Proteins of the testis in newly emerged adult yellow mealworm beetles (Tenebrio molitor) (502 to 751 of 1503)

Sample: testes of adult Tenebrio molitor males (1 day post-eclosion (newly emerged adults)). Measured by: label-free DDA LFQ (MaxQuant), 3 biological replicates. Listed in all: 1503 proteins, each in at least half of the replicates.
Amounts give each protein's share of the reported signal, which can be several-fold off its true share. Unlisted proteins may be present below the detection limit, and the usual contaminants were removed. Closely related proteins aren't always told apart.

502. XP_068918379.1, paramyosin, long form	0.023%
503. XP_068906113.1, heparanase-like	0.023%
504. XP_068901699.1, proteasome subunit beta type-3 isoform X2	0.023%
505. XP_068905688.1, transforming growth factor-beta-induced protein ig-h3	0.023%
506. XP_068917872.1, complement component 1 Q subcomponent-binding protein, mitochondrial	0.023%
507. XP_068895145.1, chitooligosaccharidolytic beta-N-acetylglucosaminidase	0.023%
508. XP_068912769.1, thiosulfate sulfurtransferase/rhodanese-like domain-containing protein 3	0.023%
509. XP_068895362.1, titin-like isoform X1	0.022%
510. XP_068893082.1, nuclear pore glycoprotein p62-like	0.022%
511. XP_068916836.1, selenoprotein F	0.022%
512. XP_068894499.1, 3-hydroxyisobutyrate dehydrogenase, mitochondrial	0.022%
513. XP_068909469.1, heterogeneous nuclear ribonucleoprotein A1, A2/B1 homolog isoform X3	0.022%
514. XP_068894229.1, 5-formyltetrahydrofolate cyclo-ligase isoform X3	0.022%
515. XP_068897107.1, methenyltetrahydrofolate synthase domain-containing protein	0.022%
516. XP_068915744.1, protein lethal(2)essential for life-like	0.022%
517. XP_068908369.1, venom allergen 3-like	0.022%
518. XP_068897416.1, leucine-rich repeat-containing protein 40-like isoform X2	0.022%
519. XP_068909477.1, protein CREG1	0.021%
520. XP_068905326.1, secretion-regulating guanine nucleotide exchange factor-like	0.021%
521. XP_068908304.1, lipid storage droplets surface-binding protein 2-like isoform X2	0.021%
522. XP_068911252.1, protein obstructor-E isoform X2	0.021%
523. XP_068908947.1, T-complex protein 1 subunit eta	0.021%
524. XP_068892355.1, cytosolic non-specific dipeptidase	0.021%
525. XP_068904343.1, CAP-Gly domain-containing linker protein 1 isoform X3	0.021%
526. XP_068892486.1, COP9 signalosome complex subunit 3	0.021%
527. XP_068906006.1, high mobility group protein DSP1-like isoform X2	0.021%
528. XP_068898123.1, uncharacterized protein	0.021%
529. XP_068908171.1, cleavage and polyadenylation specificity factor subunit 6-like isoform X3	0.021%
530. XP_068915428.1, 26S proteasome non-ATPase regulatory subunit 14	0.021%
531. XP_068905471.1, succinate dehydrogenase assembly factor 4, mitochondrial-like	0.021%
532. XP_068902318.1, lipoma-preferred partner isoform X2	0.021%
533. XP_068905667.1, chromatin complexes subunit BAP18	0.021%
534. XP_068915341.1, density-regulated protein homolog	0.021%
535. XP_068903972.1, uncharacterized protein	0.021%
536. XP_068897319.1, aminoacylase-1-like	0.021%
537. XP_068892828.1, mitochondrial import receptor subunit TOM40 homolog 1	0.021%
538. XP_068910724.1, charged multivesicular body protein 5	0.021%
539. XP_068893986.1, alpha-N-acetylgalactosaminidase-like	0.021%
540. XP_068914633.1, uncharacterized protein	0.021%
541. XP_068913938.1, eukaryotic peptide chain release factor GTP-binding subunit ERF3A	0.02%
542. XP_068913422.1, protein canopy 4	0.02%
543. XP_068895497.1, cytochrome c oxidase subunit 4 isoform 1, mitochondrial-like	0.02%
544. XP_068907404.1, WASH complex subunit 3	0.02%
545. XP_068908686.1, nucleoside diphosphate kinase homolog 5	0.02%
546. XP_068904957.1, large ribosomal subunit protein uL10	0.02%
547. XP_068895698.1, electron transfer flavoprotein subunit beta	0.02%
548. XP_068909589.1, uncharacterized protein	0.02%
549. XP_068896712.1, ester hydrolase C11orf54 homolog isoform X3	0.02%
550. XP_068913870.1, cathepsin B-like	0.02%
551. XP_068901355.1, protein SGT1 homolog	0.02%
552. XP_068899824.1, small ribosomal subunit protein eS27	0.02%
553. XP_068895041.1, large ribosomal subunit protein uL11	0.02%
554. XP_068902759.1, X-ray repair cross-complementing protein 5-like	0.02%
555. XP_068909937.1, V-type proton ATPase subunit F	0.019%
556. XP_068902699.1, uncharacterized protein	0.019%
557. XP_068907935.1, tektin-2	0.019%
558. XP_068909316.1, T-complex protein 1 subunit alpha	0.019%
559. XP_068910842.1, larval cuticle protein A1A	0.019%
560. XP_068893310.1, 1,5-anhydro-D-fructose reductase-like	0.019%
561. XP_068914755.1, UPAR/Ly6 domain-containing protein crok-like	0.019%
562. XP_068893907.1, ejaculatory bulb-specific protein 3-like	0.019%
563. XP_068914255.1, L-lactate dehydrogenase isoform X3	0.019%
564. XP_068917323.1, guanylate kinase isoform X2	0.019%
565. XP_068902457.1, uncharacterized protein	0.019%
566. XP_068892531.1, ADP,ATP carrier protein 1	0.019%
567. XP_068894534.1, protein TFG-like	0.019%
568. XP_068896077.1, ciliary microtubule inner protein 2C-like	0.019%
569. XP_068918007.1, AH receptor-interacting protein	0.019%
570. XP_068903403.1, golgin subfamily B member 1-like isoform X2	0.019%
571. XP_068893909.1, dihydrolipoyllysine-residue succinyltransferase component of 2-oxoglutarate dehydrogenase complex, mitochondrial	0.019%
572. XP_068910460.1, serine protease inhibitor 3/4-like isoform X1	0.019%
573. XP_068913536.1, nuclear movement protein nudC	0.019%
574. XP_068910306.1, spectrin alpha chain isoform X4	0.019%
575. XP_068906198.1, uncharacterized protein	0.018%
576. XP_068905951.1, proteasome subunit beta type-7-like	0.018%
577. XP_068907978.1, zinc finger CCCH domain-containing protein 11A-like isoform X2	0.018%
578. XP_068908146.1, NADH dehydrogenase [ubiquinone] 1 alpha subcomplex subunit 10, mitochondrial	0.018%
579. XP_068909669.1, T-complex protein 1 subunit theta	0.018%
580. XP_068895592.1, protein CASC3 isoform X2	0.018%
581. XP_068900516.1, zinc finger protein on ecdysone puffs-like isoform X3	0.018%
582. XP_068903102.1, coiled-coil domain-containing protein 43-like	0.018%
583. XP_068903855.1, PITH domain-containing protein GA19395	0.018%
584. XP_068904536.1, uncharacterized protein	0.018%
585. XP_068914367.1, hexamerin-like	0.018%
586. XP_068893748.1, ATP-dependent RNA helicase vasa	0.018%
587. XP_068899083.1, 15-hydroxyprostaglandin dehydrogenase	0.018%
588. XP_068907979.1, malate dehydrogenase, cytoplasmic	0.018%
589. XP_068896867.1, methionine aminopeptidase 2	0.018%
590. XP_068908524.1, uncharacterized protein Mical isoform X1	0.018%
591. XP_068908619.1, myophilin isoform X2	0.018%
592. XP_068907515.1, nucleobindin-2 isoform X2	0.018%
593. XP_068899549.1, uncharacterized protein lqfR isoform X1	0.018%
594. XP_068909988.1, uncharacterized protein	0.018%
595. XP_068907684.1, hypoxia up-regulated protein 1	0.018%
596. XP_068900788.1, GDP-L-fucose synthase	0.018%
597. XP_068909184.1, alcohol dehydrogenase class-3	0.018%
598. XP_068907784.1, alpha-actinin, sarcomeric isoform X3	0.018%
599. XP_068914438.1, putative leucine-rich repeat-containing protein DDB_G0290503	0.018%
600. XP_068895939.1, small ribosomal subunit protein uS14	0.018%
601. XP_068915318.1, rab GTPase-binding effector protein 1 isoform X2	0.018%
602. XP_068894751.1, T-complex protein 1 subunit gamma	0.017%
603. XP_068892388.1, multifunctional methyltransferase subunit TRM112-like protein	0.017%
604. XP_068907159.1, UPF0587 protein CG4646	0.017%
605. XP_068908364.1, repetitive organellar protein-like isoform X1	0.017%
606. XP_068915764.1, probable serine/threonine-protein kinase dyrk1	0.017%
607. XP_068894627.1, high mobility group protein 20A-like isoform X1	0.017%
608. XP_068899268.1, dynein regulatory complex protein 8	0.017%
609. XP_068908959.1, protein obstructor-E-like	0.017%
610. XP_068907168.1, uncharacterized protein	0.017%
611. XP_068918384.1, enkurin	0.017%
612. XP_068910646.1, aldo-keto reductase family 1 member B1-like	0.017%
613. XP_068900303.1, glycylpeptide N-tetradecanoyltransferase	0.016%
614. XP_068908062.1, spectrin beta chain isoform X7	0.016%
615. XP_068910359.1, GILT-like protein 1	0.016%
616. XP_068905220.1, reticulocalbin-2	0.016%
617. XP_068916503.1, large ribosomal subunit protein eL13	0.016%, detected in 2 of 3
618. XP_068907247.1, small ribosomal subunit protein uS3A	0.016%
619. XP_068895277.1, ubiquitin carboxyl-terminal hydrolase 14 isoform X2	0.016%
620. XP_068892503.1, acyl-protein thioesterase 1	0.016%
621. XP_068905265.1, uncharacterized protein	0.016%
622. XP_068914074.1, histone-binding protein RBBP4	0.016%
623. XP_068894907.1, intersectin-1 isoform X3	0.016%, detected in 2 of 3
624. XP_068901101.1, ubiquitin-conjugating enzyme E2 G1	0.016%
625. XP_068915708.1, hydroxyacyl-coenzyme A dehydrogenase, mitochondrial-like	0.016%
626. XP_068907004.1, cuticle protein 16.5-like	0.016%
627. XP_068908130.1, uncharacterized protein	0.016%
628. XP_068906355.1, arylalkylamine N-acetyltransferase 1-like isoform X2	0.016%
629. XP_068899700.1, T-complex protein 1 subunit zeta	0.016%
630. XP_068912396.1, bolA-like protein DDB_G0274169	0.016%
631. XP_068912604.1, heterogeneous nuclear ribonucleoprotein H	0.016%
632. XP_068909061.1, phenoloxidase 1-like	0.015%
633. XP_068914835.1, thermal hysteresis protein YL-1-like	0.015%
634. XP_068917049.1, EH domain-containing protein 3-like	0.015%, detected in 2 of 3
635. XP_068910986.1, uncharacterized protein Ude	0.015%
636. XP_068902377.1, cytochrome b-c1 complex subunit 9	0.015%
637. XP_068900413.1, U6 snRNA-associated Sm-like protein LSm8	0.015%
638. XP_068910682.1, BRISC complex subunit FAM175B-like	0.015%
639. XP_068895898.1, CCHC-type zinc finger nucleic acid binding protein-like	0.015%
640. XP_068892367.1, ribose-phosphate pyrophosphokinase 1 isoform X1	0.015%
641. XP_068908874.1, peptidyl-prolyl cis-trans isomerase-like 3	0.015%
642. XP_068894403.1, protein FAM136A	0.015%
643. XP_068909105.1, ubiquitin-conjugating enzyme E2-17 kDa	0.015%
644. XP_068903708.1, glia maturation factor	0.015%
645. XP_068912134.1, calcyclin-binding protein	0.015%
646. XP_068903969.1, mitochondrial fission 1 protein	0.015%
647. XP_068894219.1, phytanoyl-CoA dioxygenase, peroxisomal-like	0.015%
648. XP_068917686.1, ras-related protein Rap1	0.015%
649. XP_068913694.1, charged multivesicular body protein 6-A isoform X2	0.015%
650. XP_068903195.1, importin subunit beta-1 isoform X3	0.015%
651. XP_068909982.1, moesin/ezrin/radixin homolog 1 isoform X3	0.015%
652. XP_068905652.1, L-selectin	0.015%
653. XP_068897737.1, macro domain-containing protein RSc0334-like	0.015%
654. XP_068906759.1, serine/threonine-protein phosphatase 4 regulatory subunit 2-like	0.015%
655. XP_068906403.1, uncharacterized oxidoreductase YrbE-like	0.015%
656. XP_068913255.1, putative RNA-binding protein Luc7-like 1 isoform X1	0.015%
657. XP_068905157.1, nucleosome-remodeling factor subunit BPTF-like	0.015%
658. XP_068895861.1, larval cuticle protein F1-like	0.015%
659. XP_068916332.1, Na(+)/H(+) exchange regulatory cofactor NHE-RF1	0.015%
660. XP_068907095.1, large ribosomal subunit protein uL1	0.015%
661. XP_068904724.1, transmembrane 9 superfamily member 2	0.015%, detected in 2 of 3
662. XP_068899058.1, thioredoxin reductase 1, mitochondrial isoform X2	0.015%
663. XP_068907189.1, nuclear pore complex protein Nup50	0.015%
664. XP_068893361.1, 26S proteasome regulatory subunit 4	0.014%
665. XP_068893425.1, microtubule-associated protein RP/EB family member 1 isoform X1	0.014%
666. XP_068904856.1, cuticle protein CP14.6-like	0.014%
667. XP_068913752.1, multiple inositol polyphosphate phosphatase 1	0.014%
668. XP_068909393.1, pyruvate kinase-like	0.014%
669. XP_068894038.1, BAG family molecular chaperone regulator 2	0.014%
670. XP_068894594.1, isopentenyl-diphosphate Delta-isomerase 1	0.014%
671. XP_068895094.1, carbonyl reductase	0.014%
672. XP_068907855.1, histone-lysine N-methyltransferase, H3 lysine-79 specific-like	0.014%
673. XP_068894700.1, 26S proteasome non-ATPase regulatory subunit 9	0.014%
674. XP_068914805.1, L-xylulose reductase-like	0.014%
675. XP_068893965.1, tubulointerstitial nephritis antigen-like isoform X2	0.014%
676. XP_068907637.1, V-type proton ATPase catalytic subunit A	0.014%
677. XP_068895112.1, radial spoke head protein 6 homolog A	0.014%
678. XP_068892487.1, endosome-associated-trafficking regulator 1	0.014%
679. XP_068914075.1, serine/threonine-protein phosphatase 2A catalytic subunit beta isoform	0.014%
680. XP_068915252.1, serine-threonine kinase receptor-associated protein	0.014%
681. XP_068901693.1, dynein axonemal heavy chain 8	0.014%
682. XP_068894234.1, 5-deoxynucleotidase HDDC2	0.014%
683. XP_068901574.1, myb-like protein X isoform X9	0.014%
684. XP_068906065.1, kinesin light chain isoform X8	0.014%
685. XP_068896671.1, muscle-specific protein 300 kDa isoform X4	0.014%
686. XP_068905871.1, pyridoxal phosphate phosphatase PHOSPHO2-like	0.014%
687. XP_068905250.1, annexin B9-like isoform X2	0.014%
688. XP_068903759.1, lysosome-associated membrane glycoprotein 1	0.014%
689. XP_068906703.1, large ribosomal subunit protein eL21	0.014%
690. XP_068914076.1, small ribosomal subunit protein RACK1	0.014%
691. XP_068900716.1, proteasome subunit beta type-1	0.014%
692. XP_068899196.1, annexin B9-like	0.014%
693. XP_068915232.1, uncharacterized protein	0.014%
694. XP_068904899.1, four and a half LIM domains protein 2 isoform X7	0.014%
695. XP_068899576.1, nicotinamide/nicotinic acid mononucleotide adenylyltransferase 1 isoform X4	0.014%
696. XP_068907645.1, toll-interacting protein-like	0.013%
697. XP_068905923.1, NADH dehydrogenase [ubiquinone] 1 alpha subcomplex subunit 2	0.013%
698. XP_068913721.1, protein KATNIP homolog	0.013%
699. XP_068912405.1, B1 protein-like	0.013%
700. XP_068912779.1, large ribosomal subunit protein uL18	0.013%
701. XP_068916034.1, alpha-taxilin-like	0.013%
702. XP_068911263.1, mitochondrial carrier homolog 2-like isoform X2	0.013%
703. XP_068917558.1, cytosolic Fe-S cluster assembly factor Nubp1 homolog	0.013%
704. XP_068902634.1, succinate--CoA ligase	0.013%
705. XP_068910621.1, phenoloxidase-activating factor 2-like	0.013%
706. XP_068907990.1, uncharacterized protein Tps1 isoform X3	0.013%
707. XP_068898949.1, uncharacterized protein	0.013%
708. XP_068903684.1, endocuticle structural glycoprotein SgAbd-8-like	0.013%
709. XP_068902164.1, lamin Dm0-like	0.013%
710. XP_068918057.1, venom allergen 3-like	0.013%, detected in 2 of 3
711. XP_068897640.1, protein yellow	0.013%
712. XP_068906452.1, mitochondrial import receptor subunit TOM70	0.013%
713. XP_068914187.1, uncharacterized protein	0.013%
714. XP_068917154.1, actin depolymerising venom protein gelsolin 1	0.013%
715. XP_068915757.1, uncharacterized protein	0.013%
716. XP_068907485.1, neutral alpha-glucosidase AB	0.013%
717. XP_068909383.1, programmed cell death 6-interacting protein	0.013%
718. XP_068898198.1, small ribosomal subunit protein uS8A	0.013%
719. XP_068895454.1, cAMP-dependent protein kinase type II regulatory subunit isoform X1	0.013%
720. XP_068913060.1, retinal dehydrogenase 2	0.013%
721. XP_068898971.1, THO complex subunit 4-A isoform X2	0.013%
722. XP_068900138.1, lambda-crystallin homolog	0.013%
723. XP_068917439.1, sterol carrier protein 2-like	0.012%
724. XP_068904948.1, 4-phosphopantetheine phosphatase	0.012%
725. XP_068901010.1, glutathione S-transferase-like	0.012%
726. XP_068914261.1, alaserpin-like	0.012%
727. XP_068896605.1, uncharacterized protein	0.012%
728. XP_068892625.1, mitochondrial import inner membrane translocase subunit Tim10	0.012%, detected in 2 of 3
729. XP_068917874.1, phosphopantothenoylcysteine decarboxylase	0.012%
730. XP_068912028.1, B1 protein-like	0.012%
731. XP_068914593.1, syntaxin-1A-like	0.012%
732. XP_068895996.1, calcineurin B homologous protein 1	0.012%
733. XP_068905046.1, vacuolar protein sorting-associated protein VTA1 homolog	0.012%
734. XP_068910840.1, larval cuticle protein A1A-like	0.012%
735. XP_068902375.1, CDGSH iron-sulfur domain-containing protein 3, mitochondrial	0.012%
736. XP_068915801.1, U6 snRNA-associated Sm-like protein LSm3	0.012%
737. XP_068915401.1, succinate dehydrogenase [ubiquinone] flavoprotein subunit, mitochondrial	0.012%
738. XP_068911254.1, protein takeout-like	0.012%
739. XP_068893160.1, B2 protein-like	0.012%
740. XP_068894400.1, proteasome subunit beta type-6	0.012%
741. XP_068914010.1, uncharacterized protein	0.012%
742. XP_068906216.1, membrane-associated progesterone receptor component 1-like	0.012%
743. XP_068912800.1, uncharacterized protein	0.012%
744. XP_068902312.1, scavenger receptor class B member 1-like	0.012%
745. XP_068898588.1, ruvB-like helicase 1	0.012%
746. XP_068894137.1, C-1-tetrahydrofolate synthase, cytoplasmic isoform X2	0.012%
747. XP_068898249.1, splicing factor U2af 38 kDa subunit	0.012%
748. XP_068892975.1, uncharacterized protein DDB_G0283697-like isoform X1	0.012%
749. XP_068916857.1, protein disulfide-isomerase A6 homolog isoform X2	0.012%
750. XP_068901629.1, ras-related protein Rab-7a	0.012%
751. XP_068894385.1, protein 4.1 homolog isoform X1	0.012%